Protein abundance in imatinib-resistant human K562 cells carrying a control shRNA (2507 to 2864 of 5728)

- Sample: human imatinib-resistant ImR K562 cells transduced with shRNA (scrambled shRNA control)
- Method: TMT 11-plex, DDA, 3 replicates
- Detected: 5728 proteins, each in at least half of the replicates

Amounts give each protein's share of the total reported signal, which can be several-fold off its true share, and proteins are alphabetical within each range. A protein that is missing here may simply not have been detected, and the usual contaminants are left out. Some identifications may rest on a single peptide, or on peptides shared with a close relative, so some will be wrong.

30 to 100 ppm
- ACAD9, Complex I assembly factor ACAD9, mitochondrial [Q9H845]
- ACBD6, Acyl-CoA-binding domain-containing protein 6 [Q9BR61]
- ACSL1, Long-chain-fatty-acid--CoA ligase 1 [P33121]
- ADNP, Activity-dependent neuroprotector homeobox protein [Q9H2P0]
- ADPRS, ADP-ribosylhydrolase ARH3 [Q9NX46]
- AGTRAP, Type-1 angiotensin II receptor-associated protein [Q6RW13]
- ALDH16A1, Aldehyde dehydrogenase family 16 member A1 [Q8IZ83]
- ALDH1A1, Aldehyde dehydrogenase 1A1 [P00352]
- ANGPTL1, Angiopoietin-related protein 1 [O95841]
- ANKMY2, Ankyrin repeat and MYND domain-containing protein 2 [Q8IV38]
- ANKRD17, Ankyrin repeat domain-containing protein 17 [O75179]
- ANKRD35, Ankyrin repeat domain-containing protein 35 [Q8N283]
- APOOL, MICOS complex subunit MIC27 [Q6UXV4]
- ARF6, ADP-ribosylation factor 6 [P62330]
- ARFGEF1, Brefeldin A-inhibited guanine nucleotide-exchange protein 1 [Q9Y6D6]
- ASCC1, Activating signal cointegrator 1 complex subunit 1 [Q8N9N2]
- ATP2A3, Sarcoplasmic/endoplasmic reticulum calcium ATPase 3 [Q93084]
- ATR, Serine/threonine-protein kinase ATR [Q13535]
- BAIAP2, BAR/IMD domain-containing adapter protein 2 [Q9UQB8]
- BCAT2, Branched-chain-amino-acid aminotransferase, mitochondrial [O15382]
- BCS1L, Mitochondrial chaperone BCS1 [Q9Y276]
- BMI1, Polycomb complex protein BMI-1 [P35226]
- C3, Complement C3 [P01024]
- CANT1, Soluble calcium-activated nucleotidase 1 [Q8WVQ1]
- CC2D1A, Coiled-coil and C2 domain-containing protein 1A [Q6P1N0]
- CC2D1B, Coiled-coil and C2 domain-containing protein 1B [Q5T0F9]
- CCDC22, Coiled-coil domain-containing protein 22 [O60826]
- CCNT1, Cyclin-T1 [O60563]
- CDC42BPB, Serine/threonine-protein kinase MRCK beta [Q9Y5S2]
- CDK5, Cyclin-dependent kinase 5 [Q00535]
- CDK5RAP2, CDK5 regulatory subunit-associated protein 2 [Q96SN8]
- CDK7, Cyclin-dependent kinase 7 [P50613]
- CHML, Rab proteins geranylgeranyltransferase component A 2 [P26374]
- CLIP1, CAP-Gly domain-containing linker protein 1 [P30622]
- CMIP, C-Maf-inducing protein [Q8IY22]
- COPS3, COP9 signalosome complex subunit 3 [Q9UNS2]
- COPS6, COP9 signalosome complex subunit 6 [Q7L5N1]
- CORO1A, Coronin-1A [P31146]
- COTL1, Coactosin-like protein [Q14019]
- COX15, Heme A synthase COX15 [Q7KZN9]
- COX7A2, Cytochrome c oxidase subunit 7A2, mitochondrial [P14406]
- CREB1, Cyclic AMP-responsive element-binding protein 1 [P16220]
- CSTF2T, Cleavage stimulation factor subunit 2 tau variant [Q9H0L4]
- CWC27, Spliceosome-associated protein CWC27 homolog [Q6UX04]
- CWF19L1, CWF19-like protein 1 [Q69YN2]
- DCAF16, DDB1- and CUL4-associated factor 16 [Q9NXF7]
- DCPS, m7GpppX diphosphatase [Q96C86]
- DCTN1, Dynactin subunit 1 [Q14203]
- DDX49, Probable ATP-dependent RNA helicase DDX49 [Q9Y6V7]
- DHRS11, Dehydrogenase/reductase SDR family member 11 [Q6UWP2]
- DHX36, ATP-dependent DNA/RNA helicase DHX36 [Q9H2U1]
- DHX38, Pre-mRNA-splicing factor ATP-dependent RNA helicase PRP16 [Q92620]
- DLGAP5, Disks large-associated protein 5 [Q15398]
- DNAJC1, DnaJ homolog subfamily C member 1 [Q96KC8]
- DPH5, Diphthine methyl ester synthase [Q9H2P9]
- DPP7, Dipeptidyl peptidase 2 [Q9UHL4]
- DPP9, Dipeptidyl peptidase 9 [Q86TI2]
- DYNC1I2, Cytoplasmic dynein 1 intermediate chain 2 [Q13409]
- DYRK1A, Dual specificity tyrosine-phosphorylation-regulated kinase 1A [Q13627]
- EDC3, Enhancer of mRNA-decapping protein 3 [Q96F86]
- EFL1, Elongation factor-like GTPase 1 [Q7Z2Z2]
- EIPR1, EARP and GARP complex-interacting protein 1 [Q53HC9]
- EML4, Echinoderm microtubule-associated protein-like 4 [Q9HC35]
- EPB41L2, Band 4.1-like protein 2 [O43491]
- EPN1, Epsin-1 [Q9Y6I3]
- EPPK1, Epiplakin [P58107]
- ERAP1, Endoplasmic reticulum aminopeptidase 1 [Q9NZ08]
- ERI1, 3'-5' exoribonuclease 1 [Q8IV48]
- EXOC2, Exocyst complex component 2 [Q96KP1]
- EYA3, Protein phosphatase EYA3 [Q99504]
- F11R, Junctional adhesion molecule A [Q9Y624]
- FAF2, FAS-associated factor 2 [Q96CS3]
- FAHD2A, Oxaloacetate tautomerase FAHD2A, mitochondrial [Q96GK7]
- FAM120A, Constitutive coactivator of PPAR-gamma-like protein 1 [Q9NZB2]
- FAM120B, Constitutive coactivator of peroxisome proliferator-activated receptor gamma [Q96EK7]
- FAM91A1, Protein FAM91A1 [Q658Y4]
- FAM98B, Protein FAM98B [Q52LJ0]
- FBXO3, F-box only protein 3 [Q9UK99]
- FOXRED1, FAD-dependent oxidoreductase domain-containing protein 1 [Q96CU9]
- FRG1, Protein FRG1 [Q14331]
- FYTTD1, UAP56-interacting factor [Q96QD9]
- GABPA, GA-binding protein alpha chain [Q06546]
- GALM, Galactose mutarotase [Q96C23]
- GBP5, Guanylate-binding protein 5 [Q96PP8]
- GGPS1, Geranylgeranyl pyrophosphate synthase [O95749]
- GHITM, Growth hormone-inducible transmembrane protein [Q9H3K2]
- GINS4, DNA replication complex GINS protein SLD5 [Q9BRT9]
- GK, Glycerol kinase [P32189]
- GLUL, Glutamine synthetase [P15104]
- GMDS, GDP-mannose 4,6 dehydratase [O60547]
- GNS, N-acetylglucosamine-6-sulfatase [P15586]
- GOSR2, Golgi SNAP receptor complex member 2 [O14653]
- GPALPP1, GPALPP motifs-containing protein 1 [Q8IXQ4]
- GSK3A, Glycogen synthase kinase-3 alpha [P49840]
- GSTK1, Glutathione S-transferase kappa 1 [Q9Y2Q3]
- GTF2H2, General transcription factor IIH subunit 2 [Q13888]
- GUK1, Guanylate kinase [Q16774]
- GYS1, Glycogen [starch] synthase, muscle [P13807]
- HAUS6, HAUS augmin-like complex subunit 6 [Q7Z4H7]
- HEXA, Beta-hexosaminidase subunit alpha [P06865]
- HIKESHI, Protein Hikeshi [Q53FT3]
- HLTF, Helicase-like transcription factor [Q14527]
- HMMR, Hyaluronan mediated motility receptor [O75330]
- HMOX2, Heme oxygenase 2 [P30519]
- HPF1, Histone PARylation factor 1 [Q9NWY4]
- IBA57, Iron-sulfur cluster assembly factor IBA57, mitochondrial [Q5T440]
- ILK, Scaffold protein ILK [Q13418]
- INPP1, Inositol polyphosphate 1-phosphatase [P49441]
- INPPL1, Phosphatidylinositol 3,4,5-trisphosphate 5-phosphatase 2 [O15357]
- IRF2BP2, Interferon regulatory factor 2-binding protein 2 [Q7Z5L9]
- IRF3, Interferon regulatory factor 3 [Q14653]
- IWS1, Protein IWS1 homolog [Q96ST2]
- KIF14, Kinesin-like protein KIF14 [Q15058]
- KNTC1, Kinetochore-associated protein 1 [P50748]
- KTI12, Protein KTI12 homolog [Q96EK9]
- KYNU, Kynureninase [Q16719]
- LAMTOR5, Ragulator complex protein LAMTOR5 [O43504]
- LARP4, La-related protein 4 [Q71RC2]
- LIG4, DNA ligase 4 [P49917]
- LLPH, Protein LLP homolog [Q9BRT6]
- LRRFIP2, Leucine-rich repeat flightless-interacting protein 2 [Q9Y608]
- LYN, Tyrosine-protein kinase Lyn [P07948]
- MACF1, Microtubule-actin cross-linking factor 1, isoforms 6/7 [O94854]
- MANF, Mesencephalic astrocyte-derived neurotrophic factor [P55145]
- MAP1B, Microtubule-associated protein 1B [P46821]
- MAP3K4, Mitogen-activated protein kinase kinase kinase 4 [Q9Y6R4]
- MBLAC2, Acyl-coenzyme A thioesterase MBLAC2 [Q68D91]
- MCAM, Cell surface glycoprotein MUC18 [P43121]
- MED14, Mediator of RNA polymerase II transcription subunit 14 [O60244]
- MED23, Mediator of RNA polymerase II transcription subunit 23 [Q9ULK4]
- METAP1, Methionine aminopeptidase 1 [P53582]
- Mgu, Uroporphyrinogen-III synthase [P10746]
- MMUT, Methylmalonyl-CoA mutase, mitochondrial [P22033]
- MOCS3, Adenylyltransferase and sulfurtransferase MOCS3 [O95396]
- MRPL22, Large ribosomal subunit protein uL22m [Q9NWU5]
- MRPL33, Large ribosomal subunit protein bL33m [O75394]
- MRPL53, Large ribosomal subunit protein mL53 [Q96EL3]
- MTIF2, Translation initiation factor IF-2, mitochondrial [P46199]
- MTPAP, Poly(A) RNA polymerase, mitochondrial [Q9NVV4]
- MTR, Methionine synthase [Q99707]
- MYO6, Unconventional myosin-VI [Q9UM54]
- NAA35, N-alpha-acetyltransferase 35, NatC auxiliary subunit [Q5VZE5]
- NACC1, Nucleus accumbens-associated protein 1 [Q96RE7]
- NDRG2, Protein NDRG2 [Q9UN36]
- NDUFA10, NADH dehydrogenase [ubiquinone] 1 alpha subcomplex subunit 10, mitochondrial [O95299]
- NDUFAB1, Acyl carrier protein, mitochondrial [O14561]
- NDUFS4, NADH dehydrogenase [ubiquinone] iron-sulfur protein 4, mitochondrial [O43181]
- NECAP2, Adaptin ear-binding coat-associated protein 2 [Q9NVZ3]
- NELFE, Negative elongation factor E [P18615]
- NFE2, Transcription factor NF-E2 45 kDa subunit [Q16621]
- NIF3L1, NIF3-like protein 1 [Q9GZT8]
- NMI, N-myc-interactor [Q13287]
- NOM1, Nucleolar MIF4G domain-containing protein 1 [Q5C9Z4]
- NOSTRIN, Nostrin [Q8IVI9]
- NSUN4, 5-cytosine rRNA methyltransferase NSUN4 [Q96CB9]
- NT5C2, Cytosolic purine 5'-nucleotidase [P49902]
- NT5C3A, Cytosolic 5'-nucleotidase 3A [Q9H0P0]
- NUDCD3, NudC domain-containing protein 3 [Q8IVD9]
- NUDT16L1, Tudor-interacting repair regulator protein [Q9BRJ7]
- NUP58, Nucleoporin p58/p45 [Q9BVL2]
- OGA, Protein O-GlcNAcase [O60502]
- OS9, Protein OS-9 [Q13438]
- PANK4, 4'-phosphopantetheine phosphatase [Q9NVE7]
- PAXX, Protein PAXX [Q9BUH6]
- PCF11, Pre-mRNA cleavage complex 2 protein Pcf11 [O94913]
- PCYOX1, Prenylcysteine oxidase 1 [Q9UHG3]
- PDPR, Pyruvate dehydrogenase phosphatase regulatory subunit, mitochondrial [Q8NCN5]
- PEX11B, Peroxisomal membrane protein 11B [O96011]
- PGPEP1, Pyroglutamyl-peptidase 1 [Q9NXJ5]
- PHC2, Polyhomeotic-like protein 2 [Q8IXK0]
- PIH1D1, PIH1 domain-containing protein 1 [Q9NWS0]
- PIR, Pirin [O00625]
- POLR2F, DNA-directed RNA polymerases I, II, and III subunit RPABC2 [P61218]
- POLR3B, DNA-directed RNA polymerase III subunit RPC2 [Q9NW08]
- PPIG, Peptidyl-prolyl cis-trans isomerase G [Q13427]
- PPWD1, Peptidylprolyl isomerase domain and WD repeat-containing protein 1 [Q96BP3]
- PRCC, Proline-rich protein PRCC [Q92733]
- PRKCA, Protein kinase C alpha type [P17252]
- PRMT3, Protein arginine N-methyltransferase 3 [O60678]
- PSME4, Proteasome activator complex subunit 4 [Q14997]
- PSTPIP2, Proline-serine-threonine phosphatase-interacting protein 2 [Q9H939]
- PTGES2, Prostaglandin E synthase 2 [Q9H7Z7]
- PTRH2, Peptidyl-tRNA hydrolase 2, mitochondrial [Q9Y3E5]
- QTRT1, Queuine tRNA-ribosyltransferase catalytic subunit 1 [Q9BXR0]
- RAB18, Ras-related protein Rab-18 [Q9NP72]
- RAB5A, Ras-related protein Rab-5A [P20339]
- RABGGTB, Geranylgeranyl transferase type-2 subunit beta [P53611]
- RACGAP1, Rac GTPase-activating protein 1 [Q9H0H5]
- RAD1, Cell cycle checkpoint protein RAD1 [O60671]
- RAP1GDS1, Rap1 GTPase-GDP dissociation stimulator 1 [P52306]
- RBM34, RNA-binding protein 34 [P42696]
- REPIN1, DNA-binding protein REPIN1 [Q9BWE0]
- REPS1, RalBP1-associated Eps domain-containing protein 1 [Q96D71]
- REXO4, RNA exonuclease 4 [Q9GZR2]
- RIMOC1, RAB7A-interacting MON1-CCZ1 complex subunit 1 [A6NDU8]
- RIOX2, Ribosomal oxygenase 2 [Q8IUF8]
- RMND1, Required for meiotic nuclear division protein 1 homolog [Q9NWS8]
- RNASEH2B, Ribonuclease H2 subunit B [Q5TBB1]
- RNF40, E3 ubiquitin-protein ligase BRE1B [O75150]
- RPAP1, RNA polymerase II-associated protein 1 [Q9BWH6]
- RPP40, Ribonuclease P protein subunit p40 [O75818]
- RPS28, Small ribosomal subunit protein eS28 [P62857]
- RRAS2, Ras-related protein R-Ras2 [P62070]
- RRP36, Ribosomal RNA processing protein 36 homolog [Q96EU6]
- RRP7A, Ribosomal RNA-processing protein 7 homolog A [Q9Y3A4]
- RUNX1, Runt-related transcription factor 1 [Q01196]
- SAMHD1, Deoxynucleoside triphosphate triphosphohydrolase SAMHD1 [Q9Y3Z3]
- SAP30, Histone deacetylase complex subunit SAP30 [O75446]
- SARS2, Serine--tRNA ligase, mitochondrial [Q9NP81]
- SATB2, DNA-binding protein SATB2 [Q9UPW6]
- SCAF1, Splicing factor, arginine/serine-rich 19 [Q9H7N4]
- SCAF11, Protein SCAF11 [Q99590]
- SDCBP, Syntenin-1 [O00560]
- SDSL, Serine dehydratase-like [Q96GA7]
- SELENOH, Selenoprotein H [Q8IZQ5]
- SFSWAP, Splicing factor, suppressor of white-apricot homolog [Q12872]
- SKA3, Spindle and kinetochore-associated protein 3 [Q8IX90]
- SLAIN2, SLAIN motif-containing protein 2 [Q9P270]
- SLC27A2, Long-chain fatty acid transport protein 2 [O14975]
- SLC38A5, Sodium-coupled neutral amino acid transporter 5 [Q8WUX1]
- SMARCAD1, SWI/SNF-related matrix-associated actin-dependent regulator of chromatin subfamily A containing DEAD/H box 1 [Q9H4L7]
- SMARCC2, SWI/SNF complex subunit SMARCC2 [Q8TAQ2]
- SNAPIN, SNARE-associated protein Snapin [O95295]
- SNX27, Sorting nexin-27 [Q96L92]
- STAG2, Cohesin subunit SA-2 [Q8N3U4]
- STAT5B, Signal transducer and activator of transcription 5B [P51692]
- STK24, Serine/threonine-protein kinase 24 [Q9Y6E0]
- STOML2, Stomatin-like protein 2, mitochondrial [Q9UJZ1]
- STON2, Stonin-2 [Q8WXE9]
- STX12, Syntaxin-12 [Q86Y82]
- STX18, Syntaxin-18 [Q9P2W9]
- SUGP2, SURP and G-patch domain-containing protein 2 [Q8IX01]
- SYK, Tyrosine-protein kinase SYK [P43405]
- TCAF1, TRPM8 channel-associated factor 1 [Q9Y4C2]
- TERF2IP, Telomeric repeat-binding factor 2-interacting protein 1 [Q9NYB0]
- TFCP2, Alpha-globin transcription factor CP2 [Q12800]
- TKFC, Triokinase/FMN cyclase [Q3LXA3]
- TLCD4, TLC domain-containing protein 4 [Q96MV1]
- TMBIM6, Bax inhibitor 1 [P55061]
- TMED4, Transmembrane emp24 domain-containing protein 4 [Q7Z7H5]
- TMEM165, Putative divalent cation/proton antiporter TMEM165 [Q9HC07]
- TOLLIP, Toll-interacting protein [Q9H0E2]
- TOMM22, Mitochondrial import receptor subunit TOM22 homolog [Q9NS69]
- TOP3B, DNA topoisomerase 3-beta-1 [O95985]
- TRAF2, TNF receptor-associated factor 2 [Q12933]
- TRIR, Telomerase RNA component interacting RNase [Q9BQ61]
- TSPO, Translocator protein [P30536]
- TST, Thiosulfate sulfurtransferase [Q16762]
- TTI1, TELO2-interacting protein 1 homolog [O43156]
- TUBAL3, Tubulin alpha chain-like 3 [A6NHL2]
- TXLNA, Alpha-taxilin [P40222]
- TXLNG, Gamma-taxilin [Q9NUQ3]
- TXNIP, Thioredoxin-interacting protein [Q9H3M7]
- UBA3, NEDD8-activating enzyme E1 catalytic subunit [Q8TBC4]
- UBE2A, Ubiquitin-conjugating enzyme E2 A [P49459]
- UBE2O, (E3-independent) E2 ubiquitin-conjugating enzyme [Q9C0C9]
- UBE2Q1, Ubiquitin-conjugating enzyme E2 Q1 [Q7Z7E8]
- UFSP2, Ufm1-specific protease 2 [Q9NUQ7]
- USP11, Ubiquitin carboxyl-terminal hydrolase 11 [P51784]
- UTP3, Something about silencing protein 10 [Q9NQZ2]
- VPS11, Vacuolar protein sorting-associated protein 11 homolog [Q9H270]
- VPS51, Vacuolar protein sorting-associated protein 51 homolog [Q9UID3]
- WARS2, Tryptophan--tRNA ligase, mitochondrial [Q9UGM6]
- WDR74, WD repeat-containing protein 74 [Q6RFH5]
- WNK1, Serine/threonine-protein kinase WNK1 [Q9H4A3]
- WRNIP1, ATPase WRNIP1 [Q96S55]
- XPC, DNA repair protein complementing XP-C cells [Q01831]
- YIPF4, Protein YIPF4 [Q9BSR8]
- YTHDC1, YTH domain-containing protein 1 [Q96MU7]
- YTHDF3, YTH domain-containing family protein 3 [Q7Z739]
- ZC3H13, Zinc finger CCCH domain-containing protein 13 [Q5T200]
- ZC3HC1, Zinc finger C3HC-type protein 1 [Q86WB0]
- ZNF787, Zinc finger protein 787 [Q6DD87]

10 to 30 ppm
- AAR2, Protein AAR2 homolog [Q9Y312]
- ADO, 2-aminoethanethiol dioxygenase [Q96SZ5]
- AGPAT1, 1-acyl-sn-glycerol-3-phosphate acyltransferase alpha [Q99943]
- AKT2, RAC-beta serine/threonine-protein kinase [P31751]
- ANXA3, Annexin A3 [P12429]
- ASMTL, Probable bifunctional dTTP/UTP pyrophosphatase/methyltransferase protein [O95671]
- ATL2, Atlastin-2 [Q8NHH9]
- ATP6V1F, V-type proton ATPase subunit F [Q16864]
- BCL10, B-cell lymphoma/leukemia 10 [O95999]
- BCL2L1, Bcl-2-like protein 1 [Q07817]
- CCNB2, G2/mitotic-specific cyclin-B2 [O95067]
- CCNK, Cyclin-K [O75909]
- CEP131, Centrosomal protein of 131 kDa [Q9UPN4]
- CFAP298, Cilia- and flagella-associated protein 298 [P57076]
- CHUK, Inhibitor of nuclear factor kappa-B kinase subunit alpha [O15111]
- CNOT3, CCR4-NOT transcription complex subunit 3 [O75175]
- CNOT9, CCR4-NOT transcription complex subunit 9 [Q92600]
- COLGALT2, Procollagen galactosyltransferase 2 [Q8IYK4]
- CRK, Adapter molecule crk [P46108]
- CTNNA1, Catenin alpha-1 [P35221]
- DHPS, Deoxyhypusine synthase [P49366]
- DOCK11, Dedicator of cytokinesis protein 11 [Q5JSL3]
- DOCK2, Dedicator of cytokinesis protein 2 [Q92608]
- ENOPH1, Enolase-phosphatase E1 [Q9UHY7]
- ERAL1, GTPase Era, mitochondrial [O75616]
- EXOC5, Exocyst complex component 5 [O00471]
- FASTKD2, FAST kinase domain-containing protein 2, mitochondrial [Q9NYY8]
- GCDH, Glutaryl-CoA dehydrogenase, mitochondrial [Q92947]
- GIGYF2, GRB10-interacting GYF protein 2 [Q6Y7W6]
- GMIP, GEM-interacting protein [Q9P107]
- GNL3L, Guanine nucleotide-binding protein-like 3-like protein [Q9NVN8]
- GOLGA3, Golgin subfamily A member 3 [Q08378]
- GTF2E2, Transcription initiation factor IIE subunit beta [P29084]
- GTF2H4, General transcription factor IIH subunit 4 [Q92759]
- GTF3C3, General transcription factor 3C polypeptide 3 [Q9Y5Q9]
- HSDL1, Inactive hydroxysteroid dehydrogenase-like protein 1 [Q3SXM5]
- HYPK, Huntingtin-interacting protein K [Q9NX55]
- INTS1, Integrator complex subunit 1 [Q8N201]
- IQGAP3, Ras GTPase-activating-like protein IQGAP3 [Q86VI3]
- IRAG2, Inositol 1,4,5-triphosphate receptor associated 2 [Q12912]
- LAMP1, Lysosome-associated membrane glycoprotein 1 [P11279]
- LANCL1, Glutathione S-transferase LANCL1 [O43813]
- LZTFL1, Leucine zipper transcription factor-like protein 1 [Q9NQ48]
- MACROD1, ADP-ribose glycohydrolase MACROD1 [Q9BQ69]
- MAGEC2, Melanoma-associated antigen C2 [Q9UBF1]
- MCCC1, Methylcrotonoyl-CoA carboxylase subunit alpha, mitochondrial [Q96RQ3]
- ME1, NADP-dependent malic enzyme [P48163]
- MFN2, Mitofusin-2 [O95140]
- MIS18A, Protein Mis18-alpha [Q9NYP9]
- MIX23, Protein MIX23 [Q4VC31]
- MME, Neprilysin [P08473]
- MPHOSPH8, M-phase phosphoprotein 8 [Q99549]
- MRPL49, Large ribosomal subunit protein mL49 [Q13405]
- NAB2, NGFI-A-binding protein 2 [Q15742]
- NBN, Nibrin [O60934]
- NPL, N-acetylneuraminate lyase [Q9BXD5]
- NUB1, NEDD8 ultimate buster 1 [Q9Y5A7]
- ORC3, Origin recognition complex subunit 3 [Q9UBD5]
- OSTF1, Osteoclast-stimulating factor 1 [Q92882]
- PIGU, GPI-anchor transamidase component PIGU [Q9H490]
- PMM2, Phosphomannomutase 2 [O15305]
- PPP2R5D, Serine/threonine-protein phosphatase 2A 56 kDa regulatory subunit delta isoform [Q14738]
- PTPN12, Tyrosine-protein phosphatase non-receptor type 12 [Q05209]
- RAB3IL1, Guanine nucleotide exchange factor for Rab-3A [Q8TBN0]
- RBM42, RNA-binding protein 42 [Q9BTD8]
- RNASEH2A, Ribonuclease H2 subunit A [O75792]
- RNPS1, RNA-binding protein with serine-rich domain 1 [Q15287]
- RRAGA, Ras-related GTP-binding protein A [Q7L523]
- SEPTIN8, Septin-8 [Q92599]
- SLC20A1, Sodium-dependent phosphate transporter 1 [Q8WUM9]
- SNF8, Vacuolar-sorting protein SNF8 [Q96H20]
- SRPK2, SRSF protein kinase 2 [P78362]
- SSX1, Protein SSX1 [Q16384]
- SSX2IP, Afadin- and alpha-actinin-binding protein [Q9Y2D8]
- STXBP5, Syntaxin-binding protein 5 [Q5T5C0]
- TMEM126A, Transmembrane protein 126A [Q9H061]
- TMOD1, Tropomodulin-1 [P28289]
- TP53BP1, TP53-binding protein 1 [Q12888]
- TRIP12, E3 ubiquitin-protein ligase TRIP12 [Q14669]
- TUBGCP2, Gamma-tubulin complex component 2 [Q9BSJ2]
- UTRN, Utrophin [P46939]
- VPS53, Vacuolar protein sorting-associated protein 53 homolog [Q5VIR6]
- WASHC4, WASH complex subunit 4 [Q2M389]
- XPO4, Exportin-4 [Q9C0E2]
- ZNF598, E3 ubiquitin-protein ligase ZNF598 [Q86UK7]